Cables2 (CDK5 and ABL1 enzyme substrate 2), Mus musculus

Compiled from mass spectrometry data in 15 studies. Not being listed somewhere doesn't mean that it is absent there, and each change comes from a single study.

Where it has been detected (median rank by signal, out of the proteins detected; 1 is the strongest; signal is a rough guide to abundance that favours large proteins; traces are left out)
- CD8+ T cells [#3600 of 6500 (1 study)]
- retina [#4400 of 7700 (1 study)]
- brain [#5100 of 9400 (3 studies, 3900 to 6500)]
- hippocampus [#4700 of 7200 (2 studies, 4200 to 5300)]
- striatum [#5100 of 7700 (2 studies, 4400 to 5800)]

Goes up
- primary CD4+ T cells from mice transduced with a Foxk1 vector vs primary CD4+ T cells from mice transduced with an empty vector | FOXK1 overexpression vs empty vector, both activated with CD3/CD28 for 24 h | 1.7-fold (n=4)
- cultured primary mouse mast cells | IgE and IL-4 vs untreated | 1.6-fold (n=4)
- sorted male germ cells from mouse testis | zygotene vs leptotene spermatocytes | 2.5-fold (n=3)

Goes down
- primary CD4+ T cells from mice transduced with an empty vector | CD3/CD28 activation for 24 h vs non-stimulated, empty vector | 2.2-fold (n=4)

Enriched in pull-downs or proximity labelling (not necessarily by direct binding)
- biotinylated proteins captured from hippocampal CA1 pyramidal neurons of mice | PSD95 intrabody-TurboID vs control TurboID, wild-type mice, 6 months | 2.5-fold (n=4)
- biotinylated proteins captured from hippocampal CA1 pyramidal neurons of mice | PSD95 intrabody-TurboID vs control TurboID | 2.3-fold (n=4)

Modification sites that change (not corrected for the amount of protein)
- S183 and/or S200 phosphorylation (Q8K3M5): quiescent primary lung fibroblasts from mice, grown to confluence in culture | 450 mOsm/l medium vs 350 mOsm/l control, both at 37 °C | 2-fold lower (n=2)
- S183 and/or S200 phosphorylation (Q8K3M5): quiescent primary lung fibroblasts from mice, grown to confluence in culture | 32 °C vs 37 °C, both in 350 mOsm/l medium | 1.4-fold lower (n=2)
- S206 phosphorylation (Q8K3M5): hippocampus of adult male C57BL/6N mice | pilocarpine-induced status epilepticus vs mock treatment, both 4 h after, diazepam given to both | 1.4-fold lower (n=4)